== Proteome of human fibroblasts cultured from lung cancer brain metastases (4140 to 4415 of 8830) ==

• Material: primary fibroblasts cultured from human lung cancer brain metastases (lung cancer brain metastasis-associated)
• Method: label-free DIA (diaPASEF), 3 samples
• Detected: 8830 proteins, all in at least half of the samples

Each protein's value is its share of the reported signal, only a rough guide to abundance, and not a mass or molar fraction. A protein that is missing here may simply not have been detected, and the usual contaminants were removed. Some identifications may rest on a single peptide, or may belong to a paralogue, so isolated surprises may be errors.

4140. OTULIN, Ubiquitin thioesterase otulin — 26 ppm
4141. BPTF, Nucleosome-remodeling factor subunit BPTF — 26 ppm
4142. REEP3, Receptor expression-enhancing protein 3 — 26 ppm
4143. OAS3, 2'-5'-oligoadenylate synthase 3 — 26 ppm
4144. EFEMP2, EGF-containing fibulin-like extracellular matrix protein 2 — 26 ppm
4145. VPS33B, Vacuolar protein sorting-associated protein 33B — 26 ppm
4146. TCAF1, TRPM8 channel-associated factor 1 — 26 ppm
4147. PDXP, Chronophin — 26 ppm
4148. CRIM1, Cysteine-rich motor neuron 1 protein — 26 ppm
4149. PPP1R2, Protein phosphatase inhibitor 2 — 26 ppm
4150. MICAL2, [F-actin]-monooxygenase MICAL2 — 26 ppm
4151. ITPR3, Inositol 1,4,5-trisphosphate-gated calcium channel ITPR3 — 26 ppm
4152. TRADD, Tumor necrosis factor receptor type 1-associated DEATH domain protein — 26 ppm
4153. PDE6D, Retinal rod rhodopsin-sensitive cGMP 3',5'-cyclic phosphodiesterase subunit delta — 26 ppm
4154. TYMP, Thymidine phosphorylase — 26 ppm
4155. HEATR3, HEAT repeat-containing protein 3 — 26 ppm
4156. GALNT7, N-acetylgalactosaminyltransferase 7 — 26 ppm
4157. RNF31, E3 ubiquitin-protein ligase RNF31 — 26 ppm
4158. TM7SF3, Transmembrane 7 superfamily member 3 — 26 ppm
4159. MRPL50, Large ribosomal subunit protein mL50 — 26 ppm
4160. GALK2, N-acetylgalactosamine kinase — 26 ppm
4161. SNX33, Sorting nexin-33 — 26 ppm
4162. PPP6R2, Serine/threonine-protein phosphatase 6 regulatory subunit 2 — 26 ppm
4163. POLR2A, DNA-directed RNA polymerase II subunit RPB1 — 26 ppm
4164. ULK3, Serine/threonine-protein kinase ULK3 — 26 ppm
4165. MZT2B, Mitotic-spindle organizing protein 2B — 26 ppm
4166. UBE2G1, Ubiquitin-conjugating enzyme E2 G1 — 26 ppm
4167. PAPOLA, Poly(A) polymerase alpha — 26 ppm
4168. NUP58, Nucleoporin p58/p45 — 26 ppm
4169. MAN2C1, Alpha-mannosidase 2C1 — 26 ppm
4170. GRK5, G protein-coupled receptor kinase 5 — 26 ppm
4171. AASS, Alpha-aminoadipic semialdehyde synthase, mitochondrial — 26 ppm
4172. GTF2A1, Transcription initiation factor IIA subunit 1 — 26 ppm
4173. FUT8, Alpha-(1,6)-fucosyltransferase — 26 ppm
4174. ATRN, Attractin — 26 ppm
4175. SETD3, Actin-histidine N-methyltransferase — 26 ppm
4176. B4GALT1, Beta-1,4-galactosyltransferase 1 — 26 ppm
4177. BTD, Biotinidase — 26 ppm
4178. RABEPK, Rab9 effector protein with kelch motifs — 26 ppm
4179. HELZ, Probable helicase with zinc finger domain — 26 ppm
4180. HVCN1, Voltage-gated hydrogen channel 1 — 26 ppm
4181. DLG5, Disks large homolog 5 — 26 ppm
4182. TTC9C, Tetratricopeptide repeat protein 9C — 25 ppm
4183. MAN2B2, Epididymis-specific alpha-mannosidase — 25 ppm
4184. ITCH, E3 ubiquitin-protein ligase Itchy homolog — 25 ppm
4185. CROT, Peroxisomal carnitine O-octanoyltransferase — 25 ppm
4186. MAP3K7, Mitogen-activated protein kinase kinase kinase 7 — 25 ppm
4187. EMG1, Ribosomal RNA small subunit methyltransferase NEP1 — 25 ppm
4188. RBM33, RNA-binding protein 33 — 25 ppm
4189. MYO10, Unconventional myosin-X — 25 ppm
4190. TSC22D4, TSC22 domain family protein 4 — 25 ppm
4191. NEMF, Ribosome quality control complex subunit NEMF — 25 ppm
4192. MDGA1, MAM domain-containing glycosylphosphatidylinositol anchor protein 1 — 25 ppm
4193. MAPKAPK2, MAP kinase-activated protein kinase 2 — 25 ppm
4194. TXNDC9, Thioredoxin domain-containing protein 9 — 25 ppm
4195. SLC67A1, Solute carrier family 67 member A1 — 25 ppm
4196. RPA2, Replication protein A 32 kDa subunit — 25 ppm
4197. DAAM2, Disheveled-associated activator of morphogenesis 2 — 25 ppm
4198. KIF1B, Kinesin-like protein KIF1B — 25 ppm
4199. RPRD1A, Regulation of nuclear pre-mRNA domain-containing protein 1A — 25 ppm
4200. RPAP3, RNA polymerase II-associated protein 3 — 25 ppm
4201. NECTIN2, Nectin-2 — 25 ppm
4202. HPS3, BLOC-2 complex member HPS3 — 25 ppm
4203. KIDINS220, Kinase D-interacting substrate of 220 kDa — 25 ppm
4204. PIP4K2A, Phosphatidylinositol 5-phosphate 4-kinase type-2 alpha — 25 ppm
4205. MEPCE, 7SK snRNA methylphosphate capping enzyme — 25 ppm
4206. BLOC1S1, Biogenesis of lysosome-related organelles complex 1 subunit 1 — 25 ppm
4207. UBAP1, Ubiquitin-associated protein 1 — 25 ppm
4208. TBRG4, FAST kinase domain-containing protein 4 — 25 ppm
4209. TMSB4X, Thymosin beta-4 — 25 ppm
4210. CYP27A1, Sterol 26-hydroxylase, mitochondrial — 25 ppm
4211. IPO13, Importin-13 — 25 ppm
4212. TSC1, Hamartin — 25 ppm
4213. MINK1, Misshapen-like kinase 1 — 25 ppm
4214. PBRM1, Protein polybromo-1 — 25 ppm
4215. DMXL1, DmX-like protein 1 — 25 ppm
4216. TACC2, Transforming acidic coiled-coil-containing protein 2 — 25 ppm
4217. CDKN2B, Cyclin-dependent kinase 4 inhibitor B — 25 ppm
4218. SOS1, Son of sevenless homolog 1 — 25 ppm
4219. MEA1, Male-enhanced antigen 1 — 25 ppm
4220. SEC22A, Vesicle-trafficking protein SEC22a — 25 ppm
4221. AKTIP, AKT-interacting protein — 25 ppm
4222. SLC26A11, Sodium-independent sulfate anion transporter — 25 ppm
4223. IGFBP4, Insulin-like growth factor-binding protein 4 — 25 ppm
4224. BAG1, BAG family molecular chaperone regulator 1 — 25 ppm
4225. ZNF326, DBIRD complex subunit ZNF326 — 25 ppm
4226. RBM10, RNA-binding protein 10 — 25 ppm
4227. COG2, Conserved oligomeric Golgi complex subunit 2 — 25 ppm
4228. WDR36, WD repeat-containing protein 36 — 25 ppm
4229. DAPK1, Death-associated protein kinase 1 — 25 ppm
4230. STX3, Syntaxin-3 — 25 ppm
4231. PNPLA8, Calcium-independent phospholipase A2-gamma — 25 ppm
4232. GLT8D1, Glycosyltransferase 8 domain-containing protein 1 — 25 ppm
4233. BNIP2, BCL2/adenovirus E1B 19 kDa protein-interacting protein 2 — 25 ppm
4234. BDH1, D-beta-hydroxybutyrate dehydrogenase, mitochondrial — 25 ppm
4235. VCPIP1, Deubiquitinating protein VCPIP1 — 25 ppm
4236. PTPRK, Receptor-type tyrosine-protein phosphatase kappa — 25 ppm
4237. BCL2L1, Bcl-2-like protein 1 — 25 ppm
4238. BBS7, BBSome complex member BBS7 — 25 ppm
4239. SMIM29, Small integral membrane protein 29 — 25 ppm
4240. GNB3, Guanine nucleotide-binding protein G(I)/G(S)/G(T) subunit beta-3 — 25 ppm
4241. IGFBP2, Insulin-like growth factor-binding protein 2 — 25 ppm
4242. PEDS1, Plasmanylethanolamine desaturase 1 — 25 ppm
4243. RAB2B, Ras-related protein Rab-2B — 25 ppm
4244. ELMOD2, ELMO domain-containing protein 2 — 25 ppm
4245. SYNPO, Synaptopodin — 25 ppm
4246. USP11, Ubiquitin carboxyl-terminal hydrolase 11 — 25 ppm
4247. CCDC90B, Coiled-coil domain-containing protein 90B, mitochondrial — 25 ppm
4248. PRPS2, Ribose-phosphate pyrophosphokinase 2 — 25 ppm
4249. FAM177A1, Protein FAM177A1 — 25 ppm
4250. STRN4, Striatin-4 — 25 ppm
4251. HERC1, Probable E3 ubiquitin-protein ligase HERC1 — 25 ppm
4252. LETMD1, LETM1 domain-containing protein 1 — 25 ppm
4253. KRR1, KRR1 small subunit processome component homolog — 25 ppm
4254. NAA25, N-alpha-acetyltransferase 25, NatB auxiliary subunit — 25 ppm
4255. ZNF622, Cytoplasmic 60S subunit biogenesis factor ZNF622 — 25 ppm
4256. TRIM38, E3 ubiquitin-protein ligase TRIM38 — 25 ppm
4257. SMPD4, Sphingomyelin phosphodiesterase 4 — 25 ppm
4258. SIK2, Serine/threonine-protein kinase SIK2 — 25 ppm
4259. PAPSS1, Bifunctional 3'-phosphoadenosine 5'-phosphosulfate synthase 1 — 25 ppm
4260. MFAP1, Microfibrillar-associated protein 1 — 25 ppm
4261. SDF2L1, Stromal cell-derived factor 2-like protein 1 — 25 ppm
4262. PTDSS2, Phosphatidylserine synthase 2 — 25 ppm
4263. SH3D19, SH3 domain-containing protein 19 — 25 ppm
4264. LAMTOR4, Ragulator complex protein LAMTOR4 — 25 ppm
4265. COG7, Conserved oligomeric Golgi complex subunit 7 — 25 ppm
4266. NMI, N-myc-interactor — 25 ppm
4267. MTR, Methionine synthase — 24 ppm
4268. METTL26, Methyltransferase-like 26 — 24 ppm
4269. SIPA1, Signal-induced proliferation-associated protein 1 — 24 ppm
4270. ENY2, Transcription and mRNA export factor ENY2 — 24 ppm
4271. ATXN3, Ataxin-3 — 24 ppm
4272. RIGI, Antiviral innate immune response receptor RIG-I — 24 ppm
4273. ARID1A, AT-rich interactive domain-containing protein 1A — 24 ppm
4274. NDUFS6, NADH dehydrogenase [ubiquinone] iron-sulfur protein 6, mitochondrial — 24 ppm
4275. PRKG1, cGMP-dependent protein kinase 1 — 24 ppm
4276. NAT14, Probable N-acetyltransferase 14 — 24 ppm
4277. CKLF, Chemokine-like factor — 24 ppm
4278. PRKD1, Serine/threonine-protein kinase D1 — 24 ppm
4279. PDPK2P, Putative 3-phosphoinositide-dependent protein kinase 2 — 24 ppm
4280. AGO3, Protein argonaute-3 — 24 ppm
4281. APH1A, Gamma-secretase subunit APH-1A — 24 ppm
4282. DNAJB2, DnaJ homolog subfamily B member 2 — 24 ppm
4283. KIF3A, Kinesin-like protein KIF3A — 24 ppm
4284. INTS11, Integrator complex subunit 11 — 24 ppm
4285. SMARCA4, SWI/SNF-related matrix-associated actin-dependent regulator of chromatin subfamily A member 4 — 24 ppm
4286. WNT5B, Protein Wnt-5b — 24 ppm
4287. LIG3, DNA ligase 3 — 24 ppm
4288. SMARCD3, SWI/SNF-related matrix-associated actin-dependent regulator of chromatin subfamily D member 3 — 24 ppm
4289. ATP5IF1, ATPase inhibitor, mitochondrial — 24 ppm
4290. CALCOCO1, Calcium-binding and coiled-coil domain-containing protein 1 — 24 ppm
4291. FAM135B, Protein FAM135B — 24 ppm
4292. UNK, RING finger protein unkempt homolog — 24 ppm
4293. TACO1, Translational activator of cytochrome c oxidase 1 — 24 ppm
4294. SCAF4, SR-related and CTD-associated factor 4 — 24 ppm
4295. PLEKHF1, Pleckstrin homology domain-containing family F member 1 — 24 ppm
4296. NHSL2, NHS-like protein 2 — 24 ppm
4297. ARVCF, Splicing regulator ARVCF — 24 ppm
4298. CENPE, Centromere-associated protein E — 24 ppm
4299. CETN2, Centrin-2 — 24 ppm
4300. CSNK1G1, Casein kinase I isoform gamma-1 — 24 ppm
4301. BSCL2, Seipin — 24 ppm
4302. LXN, Latexin — 24 ppm
4303. CCDC91, Coiled-coil domain-containing protein 91 — 24 ppm
4304. MRPL27, Large ribosomal subunit protein bL27m — 24 ppm
4305. ACBD6, Acyl-CoA-binding domain-containing protein 6 — 24 ppm
4306. ZFYVE19, Abscission/NoCut checkpoint regulator — 24 ppm
4307. ANKHD1, Ankyrin repeat and KH domain-containing protein 1 — 24 ppm
4308. PSMG2, Proteasome assembly chaperone 2 — 24 ppm
4309. TMEM9B, Transmembrane protein 9B — 24 ppm
4310. CFAP20, Cilia- and flagella-associated protein 20 — 24 ppm
4311. NUDT3, Diphosphoinositol polyphosphate phosphohydrolase 1 — 24 ppm
4312. NOC2L, Nucleolar complex protein 2 homolog — 24 ppm
4313. SH3RF1, E3 ubiquitin-protein ligase SH3RF1 — 24 ppm
4314. METTL16, RNA N(6)-adenosine-methyltransferase METTL16 — 24 ppm
4315. SMARCE1, SWI/SNF-related matrix-associated actin-dependent regulator of chromatin subfamily E member 1 — 24 ppm
4316. EMILIN2, EMILIN-2 — 24 ppm
4317. ARFGAP2, ADP-ribosylation factor GTPase-activating protein 2 — 24 ppm
4318. SH3BP4, SH3 domain-binding protein 4 — 24 ppm
4319. STK4, Serine/threonine-protein kinase 4 — 24 ppm
4320. SESN2, Sestrin-2 — 24 ppm
4321. FARP2, FERM, ARHGEF and pleckstrin domain-containing protein 2 — 24 ppm
4322. MKRN2, E3 ubiquitin-protein ligase makorin-2 — 24 ppm
4323. FLAD1, FAD synthase — 24 ppm
4324. ABHD4, (Lyso)-N-acylphosphatidylethanolamine lipase — 24 ppm
4325. MRPS6, Small ribosomal subunit protein bS6m — 24 ppm
4326. FBLIM1, Filamin-binding LIM protein 1 — 24 ppm
4327. P4HA3, Prolyl 4-hydroxylase subunit alpha-3 — 24 ppm
4328. ALG9, Alpha-1,2-mannosyltransferase ALG9 — 24 ppm
4329. DKK2, Dickkopf-related protein 2 — 24 ppm
4330. DIAPH2, Protein diaphanous homolog 2 — 24 ppm
4331. DMXL2, DmX-like protein 2 — 24 ppm
4332. ANKRD17, Ankyrin repeat domain-containing protein 17 — 24 ppm
4333. TMOD2, Tropomodulin-2 — 24 ppm
4334. MET, Hepatocyte growth factor receptor — 24 ppm
4335. TXNIP, Thioredoxin-interacting protein — 24 ppm
4336. MSI2, RNA-binding protein Musashi homolog 2 — 24 ppm
4337. PATL1, Protein PAT1 homolog 1 — 24 ppm
4338. RASAL2, Ras GTPase-activating protein nGAP — 24 ppm
4339. OSBPL2, Oxysterol-binding protein-related protein 2 — 24 ppm
4340. DENR, Density-regulated protein — 24 ppm
4341. STRA6, Receptor for retinol uptake STRA6 — 24 ppm
4342. CASP4, Caspase-4 — 24 ppm
4343. TSPAN4, Tetraspanin-4 — 24 ppm
4344. NBPF6/NBPF4, NBPF family member NBPF6 — 24 ppm
4345. STARD10, START domain-containing protein 10 — 24 ppm
4346. HOMER2, Homer protein homolog 2 — 24 ppm
4347. DPM3, Dolichol-phosphate mannosyltransferase subunit 3 — 24 ppm
4348. CPSF1, Cleavage and polyadenylation specificity factor subunit 1 — 24 ppm
4349. MRPL53, Large ribosomal subunit protein mL53 — 24 ppm
4350. GOLGA5, Golgin subfamily A member 5 — 24 ppm
4351. SNX30, Sorting nexin-30 — 24 ppm
4352. PIK3R1, Phosphatidylinositol 3-kinase regulatory subunit alpha — 24 ppm
4353. ACBD5, Acyl-CoA-binding domain-containing protein 5 — 24 ppm
4354. FPGT, Fucose-1-phosphate guanylyltransferase — 24 ppm
4355. WDR37, WD repeat-containing protein 37 — 24 ppm
4356. DNAH9, Dynein axonemal heavy chain 9 — 24 ppm
4357. ACAD10, Acyl-CoA dehydrogenase family member 10 — 24 ppm
4358. UBL7, Ubiquitin-like protein 7 — 24 ppm
4359. YME1L1, ATP-dependent zinc metalloprotease YME1L1 — 24 ppm
4360. SCO2, Protein SCO2 homolog, mitochondrial — 24 ppm
4361. DDX56, Probable ATP-dependent RNA helicase DDX56 — 24 ppm
4362. ARL2BP, ADP-ribosylation factor-like protein 2-binding protein — 24 ppm
4363. PLXNA3, Plexin-A3 — 24 ppm
4364. AXL, Tyrosine-protein kinase receptor UFO — 24 ppm
4365. AMPD3, AMP deaminase 3 — 24 ppm
4366. GPD1L, Glycerol-3-phosphate dehydrogenase 1-like protein — 24 ppm
4367. RBM26, RNA-binding protein 26 — 24 ppm
4368. LRCH3, DISP complex protein LRCH3 — 24 ppm
4369. SLC25A40, Mitochondrial glutathione transporter SLC25A40 — 24 ppm
4370. SLC30A9, Proton-coupled zinc antiporter SLC30A9, mitochondrial — 24 ppm
4371. MRPS2, Small ribosomal subunit protein uS2m — 24 ppm
4372. GATAD2B, Transcriptional repressor p66-beta — 24 ppm
4373. KCNMA1, Calcium-activated potassium channel subunit alpha-1 — 24 ppm
4374. PPCDC, Phosphopantothenoylcysteine decarboxylase — 24 ppm
4375. TMEM19, Transmembrane protein 19 — 23 ppm
4376. CRELD1, Protein disulfide isomerase CRELD1 — 23 ppm
4377. POP1, Ribonucleases P/MRP protein subunit POP1 — 23 ppm
4378. RPP40, Ribonuclease P protein subunit p40 — 23 ppm
4379. VOPP1, WW domain binding protein VOPP1 — 23 ppm
4380. DDX50, ATP-dependent RNA helicase DDX50 — 23 ppm
4381. MYH4, Myosin-4 — 23 ppm
4382. MRPS18A, Large ribosomal subunit protein mL66 — 23 ppm
4383. TANC1, Protein TANC1 — 23 ppm
4384. DOCK6, Dedicator of cytokinesis protein 6 — 23 ppm
4385. TRAPPC14, Trafficking protein particle complex subunit 14 — 23 ppm
4386. DNMBP, Dynamin-binding protein — 23 ppm
4387. ARHGAP12, Rho GTPase-activating protein 12 — 23 ppm
4388. GRK2, Beta-adrenergic receptor kinase 1 — 23 ppm
4389. TPD52L1, Tumor protein D53 — 23 ppm
4390. USP19, Ubiquitin carboxyl-terminal hydrolase 19 — 23 ppm
4391. CTSZ, Cathepsin Z — 23 ppm
4392. ZSWIM8, Zinc finger SWIM domain-containing protein 8 — 23 ppm
4393. MT-CYB, Cytochrome b — 23 ppm
4394. POLR2H, DNA-directed RNA polymerases I, II, and III subunit RPABC3 — 23 ppm
4395. ANKMY2, Ankyrin repeat and MYND domain-containing protein 2 — 23 ppm
4396. SMYD5, Protein-lysine N-trimethyltransferase SMYD5 — 23 ppm
4397. DCLK1, Serine/threonine-protein kinase DCLK1 — 23 ppm
4398. NEDD4, E3 ubiquitin-protein ligase NEDD4 — 23 ppm
4399. CCDC51, Mitochondrial potassium channel — 23 ppm
4400. MTPAP, Poly(A) RNA polymerase, mitochondrial — 23 ppm
4401. NELFB, Negative elongation factor B — 23 ppm
4402. ARHGAP10, Rho GTPase-activating protein 10 — 23 ppm
4403. ZDHHC5, Palmitoyltransferase ZDHHC5 — 23 ppm
4404. P4HTM, Transmembrane prolyl 4-hydroxylase — 23 ppm
4405. HEMK2, Methyltransferase HEMK2 — 23 ppm
4406. CTCF, Transcriptional repressor CTCF — 23 ppm
4407. MTX3, Metaxin-3 — 23 ppm
4408. MOB3A, MOB kinase activator 3A — 23 ppm
4409. NSA2, Ribosome biogenesis protein NSA2 homolog — 23 ppm
4410. RAB3B, Ras-related protein Rab-3B — 23 ppm
4411. CFDP1, Craniofacial development protein 1 — 23 ppm
4412. GGA2, ADP-ribosylation factor-binding protein GGA2 — 23 ppm
4413. SDR39U1, Epimerase family protein SDR39U1 — 23 ppm
4414. CNNM2, Metal transporter CNNM2 — 23 ppm
4415. FILIP1L, Filamin A-interacting protein 1-like — 23 ppm